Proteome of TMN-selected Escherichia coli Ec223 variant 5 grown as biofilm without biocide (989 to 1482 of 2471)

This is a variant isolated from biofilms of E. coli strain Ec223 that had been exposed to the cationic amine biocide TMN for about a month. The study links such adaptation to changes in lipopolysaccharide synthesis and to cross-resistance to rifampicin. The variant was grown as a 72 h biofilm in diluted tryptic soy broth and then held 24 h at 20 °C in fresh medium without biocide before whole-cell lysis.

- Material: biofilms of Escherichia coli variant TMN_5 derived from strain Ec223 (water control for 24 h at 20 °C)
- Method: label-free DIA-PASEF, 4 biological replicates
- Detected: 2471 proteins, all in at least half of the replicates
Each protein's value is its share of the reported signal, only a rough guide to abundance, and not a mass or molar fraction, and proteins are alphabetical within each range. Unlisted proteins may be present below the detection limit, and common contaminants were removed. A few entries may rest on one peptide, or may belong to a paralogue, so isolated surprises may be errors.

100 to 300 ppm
ahpF [P35340]; aldA [P25553]; alr [P0A6B4]; appA [P07102]; arcB [P0AEC3]; argB [P0A6C8]; argE [P23908]; arnB [P77690]; aroD [P05194]; aroG [P0AB91]; artJ [P30860]; asmA [P28249]; asnA [P00963]; bcsC [P37650]; bcsZ [P37651]; bglX [P33363].
bluF [P75990]; cheW [P0A964]; cpxA [P0AE82]; cspD [P0A968]; cstA [P15078]; curA [P76113]; cutC [P67826]; cysD [P21156]; cysE [P0A9D4]; cysG [P0AEA8]; cysJ [P38038]; cysM [P16703]; cysN [P23845]; dapF [P0A6K1]; dedD [P09549]; dhaM [P37349].
djlA [P31680]; dld [P06149]; dnaA [P03004]; dnaC [P0AEF0]; elaA [P0AEH3]; emrA [P27303]; evgA [P0ACZ4]; fabY [P0ADQ2]; fadH [P42593]; fdoH [P0AAJ5]; fliN [P15070]; frdC [P0A8Q0]; ftsE [P0A9R7]; ftsN [P29131]; ftsX [P0AC30]; gadB [P69910].
galT [P09148]; glnP [P0AEQ6]; gloA [P0AC81]; glpR [P0ACL0]; glpX [P0A9C9]; gltB [P09831]; gltJ [P0AER3]; glxK [P77364]; gsiB [P75797]; hemE [P29680]; hemH [P23871]; hisC [P06986]; iscA [P0AAC8]; ispA [P22939]; lasT [P37005]; lexA [P0A7C2].
lpoB [P0AB38]; lpxC [P0A725]; lsrB [P76142]; lysU [P0A8N5]; mfd [P30958]; mglA [P0AAG8]; mglC [P23200]; mlaF [P63386]; mltB [P41052]; modA [P37329]; modE [P0A9G8]; mraZ [P22186]; mscS [P0C0S1]; msrB [P0A746]; murE [P22188]; murF [P11880].
murG [P17443]; nadC [P30011]; nadR [P27278]; nanQ [P45424]; narG [P09152]; narL [P0AF28]; nfrA [P31600]; nfsB [P38489]; nirD [P0A9I8]; oppF [P77737]; oxyR [P0ACQ4]; paaY [P77181]; parC [P0AFI2]; pcnB [P0ABF1]; pdxK [P40191]; pfkB [P06999].
pldA [P0A921]; plsC [P26647]; pncA [P21369]; potA [P69874]; potG [P31134]; ppiA [P0AFL3]; prfA [P0A7I0]; prkB [P0AEX5]; prpE [P77495]; pspE [P23857]; ptrA [P05458]; ptsN [P69829]; purN [P08179]; pxpB [P0AAV4]; rapZ [P0A894]; rcsD [P39838].
rfbD [P37760]; ribA [P0A7I7]; rimO [P0AEI4]; rluC [P0AA39]; rluF [P32684]; rnc [P0A7Y0]; rnd [P09155]; rng [P0A9J0]; rnpA [P0A7Y8]; rpoS [P13445]; rsmB [P36929]; rsmI [P67087]; sbp [P0AG78]; sdhD [P0AC44]; serB [P0AGB0]; solA [P40874].
speC [P21169]; ssnA [Q46812]; sthA [P27306]; sufS [P77444]; tam [P76145]; tatB [P69425]; thiI [P77718]; thrA [P00561]; thyA [P0A884]; tmk [P0A720]; tnaB [P23173]; treB [P36672]; treC [P28904]; trhP [P76403]; trmA [P23003]; tyrR [P07604].
ubiD [P0AAB4]; ubiF [P75728]; uspA [P0AED0]; yacC [P0AA95]; yacL [P0A8E5]; yajL [Q46948]; ybbO [P0AFP4]; ybcK [P77698]; ybgI [P0AFP6]; ybhC [P46130]; ybiU [P75791]; ybjQ [P0A8C1]; ycbB [P22525]; yceB [P0AB26]; ycfH [P0AFQ7]; ydeI [P31130].
ydfG [P39831]; ydfK [P76154]; ydfZ [P64463]; ydhQ [P77552]; ydhV [P76192]; ydiJ [P77748]; yebE [P33218]; yecM [P52007]; yedP [P76329]; yegS [P76407]; yeiQ [P33029]; yejF [P33916]; yfcD [P65556]; yfcF [P77544]; yfcL [P64540]; yfiB [P07021].
yfiH [P33644]; ygdR [P65294]; ygfK [Q46811]; ygiQ [Q46861]; yhhW [P46852]; yieH [P31467]; yqhD [Q46856]; yqjC [P42616]; ytfP [P0AE48]; zapA [P0ADS2]; zapD [P36680]; zipA [P77173].

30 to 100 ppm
aidB [P33224]; alaA [P0A959]; ampH [P0AD70]; anmK [P77570]; apaH [P05637]; aphA [P0AE22]; araF [P02924]; argC [P11446]; argH [P11447]; argP [P0A8S1]; arnA [P77398]; arnC [P77757]; artP [P0AAF6]; azoR [P41407]; baeR [P69228]; bcsF [P0ADJ5]; bcsG [P37659]; bcsQ [P0DP92]; bepA [P66948]; bioD1 [P13000]; btsT [P39396]; cadC [P23890]; cca [P06961].
citE [P0A9I1]; clpS [P0A8Q6]; clsA [P0A6H8]; cnu [P64467]; coaA [P0A6I3]; coaBC [P0ABQ0]; cobB [P75960]; copA [Q59385]; corC [P0AE78]; cspI [P0A986]; csqR [P32144]; cueO [P36649]; cydC [P23886]; cysA [P16676]; cysC [P0A6J1]; cytR [P0ACN7]; dam [P0AEE8]; dcd [P28248]; dcm [P0AED9]; dctA [P0A830]; dctR [P37195]; dcuB [P0ABN9]; degS [P0AEE3].
dgkA [P0ABN1]; dppF [P37313]; dsbB [P0A6M2]; dtpA [P77304]; dusA [P32695]; eco [P23827]; efeB [P31545]; entB [P0ADI4]; epd [P0A9B6]; epmA [P0A8N7]; eptC [P0CB39]; exbD [P0ABV2]; exuR [P0ACL2]; fadA [P21151]; fadJ [P77399]; fadM [P77712]; fetA [P77279]; finO [P22707]; fiu [P75780]; fkpB [P0AEM0]; flgL [P29744]; fliM [P06974]; focA [P0AC23].
folX [P0AC19]; fpr [P28861]; frmR [P0AAP3]; frsA [P04335]; ftsK [P46889]; gadE [P63204]; galE [P09147]; gdhA [P00370]; gfcE [P0A932]; ghxP [P0AF52]; glaR [P37338]; glcG [P0AEQ1]; glgX [P15067]; glnD [P27249]; glnG [P0AFB8]; glpT [P08194]; gltD [P09832]; gntR [P0ACP5]; gpmB [P0A7A2]; gppA [P25552]; gpr [Q46851]; gss [P0AES0]; gutQ [P17115].
hcp [P75825]; hda [P69931]; hemG [P0ACB4]; hflD [P25746]; hisA [P10371]; hisB [P06987]; hisG [P60757]; hisP [P07109]; hpt [P0A9M2]; hrpA [P43329]; hscB [P0A6L9]; hslJ [P52644]; hybA [P0AAJ8]; hybD [P37182]; hycE [P16431]; hypB [P0AAN3]; hypD [P24192]; hypE [P24193]; iaaA [P37595]; iadA [P39377]; ibpA [P0C054]; ilvD [P05791]; ilvI [P00893].
kdsC [P0ABZ4]; letB [P76272]; leuC [P0A6A6]; leuD [P30126]; livJ [P0AD96]; lolC [P0ADC3]; lptF [P0AF98]; lptG [P0ADC6]; lpxT [P76445]; lsrR [P76141]; mak [P23917]; malF [P02916]; malQ [P15977]; malY [P23256]; matP [P0A8N0]; mdoH [P62517]; menD [P17109]; metB [P00935]; metC [P06721]; metE [P25665]; metJ [P0A8U6]; minC [P18196]; mioC [P03817].
mipA [P0A908]; mlrA [P33358]; mltA [P0A935]; moaD [P30748]; moaE [P30749]; moeB [P12282]; mrcA [P02918]; msyB [P25738]; mtfA [P76346]; mukB [P22523]; murB [P08373]; murI [P22634]; mutS [P23909]; nadK [P0A7B3]; nagA [P0AF18]; nanA [P0A6L4]; nanE [P0A761]; napA [P33937]; napC [P0ABL5]; narQ [P27896]; nikA [P33590]; nlpA [P04846]; nnr [P31806].
nsrR [P0AF63]; nth [P0AB83]; nudB [P0AFC0]; nudE [P45799]; nudJ [P0AEI6]; nuoN [P0AFF0]; pabC [P28305]; paeA [P0AE45]; parE [P20083]; pdeB [P77473]; pdeK [P37649]; pdeN [P76446]; pdxH [P0AFI7]; pdxY [P77150]; pepP [P15034]; phoB [P0AFJ5]; phoH [P0A9K1]; pinQ [P77170]; preA [P25889]; pstB [P0AAH0]; pth [P0A7D1]; ptrB [P24555]; ptsP [P37177].
puuR [P0A9U6]; pxpC [P75745]; queC [P77756]; radA [P24554]; raiA [P0AD49]; rarA [P0AAZ4]; rbn [P0A8V0]; rbsK [P0A9J6]; rclA [P77212]; recR [P0A7H6]; rfbB [P37759]; rffG [P27830]; rffH [P61887]; rihA [P41409]; rimJ [P0A948]; rimL [P13857]; rlmA [P36999]; rlmM [P0ADR6]; rluA [P0AA37]; rnhA [P0A7Y4]; rpoE [P0AGB6]; rpoN [P24255]; rseA [P0AFX7].
rseP [P0AEH1]; rsmD [P0ADX9]; rsmE [P0AGL7]; rsmF [P76273]; rssA [P0AFR0]; rstA [P52108]; ruvA [P0A809]; sad [P76149]; sapA [Q47622]; sbmC [P33012]; secE [P0AG96]; selB [P14081]; slt [P0AGC3]; smrB [P0A8B2]; speE [P09158]; speG [P0A951]; sppA [P08395]; srlR [P15082]; sufB [P77522]; tar [P07017]; tatD [P27859]; tauA [Q47537]; tdcE [P42632].
tehB [P25397]; tesA [P0ADA1]; thiL [P0AGG0]; tmaR [P0A8M6]; trkA [P0AGI8]; trmB [P0A8I5]; trmH [P0AGJ2]; trpC [P00909]; truA [P07649]; ttcA [P76055]; ubiB [P0A6A0]; ubiC [P26602]; ubiI [P25535]; ubiK [Q46868]; ugpQ [P10908]; ung [P12295]; uvrB [P0A8F8]; waaA [P0AC75]; waaF [P37692]; waaG [P25740]; waaP [P25741]; wecA [P0AC78]; wecC [P27829].
yafC [P30864]; yagU [P0AAA1]; ybfA [P0AAU2]; ybgA [P24252]; ybhB [P12994]; ybhK [P75767]; ybiV [P75792]; ybjL [P60869]; ycbJ [P0AB03]; ycgL [P0AB43]; ycgN [P0A8L5]; yciA [P0A8Z0]; yciH [P08245]; yciK [P31808]; ycjG [P51981]; ycjX [P76046]; ydeJ [P31131]; ydhS [P77148]; ydjE [P38055]; yeaE [P76234]; yedD [P31063]; yedI [P46125]; yeiG [P33018].
yeiR [P33030]; yejK [P33920]; yejM [P0AD27]; yfaY [P77808]; yffB [P24178]; yfhG [P0AD44]; ygaC [P0AD53]; ygeW [Q46803]; yggT [P64564]; yhaJ [P67660]; yhdE [P25536]; yheS [P63389]; yhgF [P46837]; yhhA [P0ADX7]; yiaD [P37665]; yiaG [P0A9V5]; yiaY [P37686]; yicS [Q2M7X4]; yidR [P31455]; yigB [P0ADP0]; yiiQ [P32160]; yjbD [P32685]; yjcE [P32703].
ynfG [P0AAJ1]; yoaB [P0AEB7]; yobH [Q2MB16]; ypfJ [P64429]; yraQ [P45468]; zntA [P37617]; zur [P0AC51].